# Ribosome assembly protein RRB1, putative (PF3D7_0816000) in Plasmodium falciparum

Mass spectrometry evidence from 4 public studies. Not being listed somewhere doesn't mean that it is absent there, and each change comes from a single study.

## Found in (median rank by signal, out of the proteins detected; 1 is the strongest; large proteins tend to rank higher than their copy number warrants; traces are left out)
- gametocytes	#1900 of 4300 (1 study)
- cultured cells	#1900 of 3800 (2 studies, 1700 to 2100)
- cultured cells (Plasmodium falciparum with Homo sapiens)	#1700 of 2500 (1 study)
- asexual blood stage (Plasmodium falciparum with Homo sapiens)	#2600 of 5900 (1 study)